**Putative periplasmic protein (BT_4676) in Bacteroides thetaiotaomicron**

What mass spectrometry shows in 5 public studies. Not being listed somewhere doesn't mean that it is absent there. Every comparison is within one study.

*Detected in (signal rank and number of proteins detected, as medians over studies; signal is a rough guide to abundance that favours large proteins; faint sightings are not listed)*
  cultured cells (Bacteroides thetaiotaomicron with Agathobacter rectalis) | #95 of 2000 (1 study)
  cultured cells | #220 of 1900 (4 studies, 130 to 520)

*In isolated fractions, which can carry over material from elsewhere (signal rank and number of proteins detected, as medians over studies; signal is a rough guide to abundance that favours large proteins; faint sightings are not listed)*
  cultured cells, outer membrane vesicles | #97 of 760 (1 study)

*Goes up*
  glucose-6-phosphate dehydrogenase (BT1221) deletion vs wild type, in outer membrane vesicles from cultures of Bacteroides thetaiotaomicron VPI-5482: 4.3× (n=5)
  BT1221 (G6PDH) deletion vs wild type, in whole cells of Bacteroides thetaiotaomicron VPI-5482: 11× (n=6)
  rokA (glucokinase) deletion vs wild type, in whole cells of Bacteroides thetaiotaomicron VPI-5482: 9.4× (n=5)
  rokA deletion in ppGpp0 background vs ppGpp0 alone, in whole cells of Bacteroides thetaiotaomicron VPI-5482: 2.7× (n=6)

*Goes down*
  ppGpp0 in rokA deletion vs rokA deletion alone, in whole cells of Bacteroides thetaiotaomicron VPI-5482: 2.7× (n=5)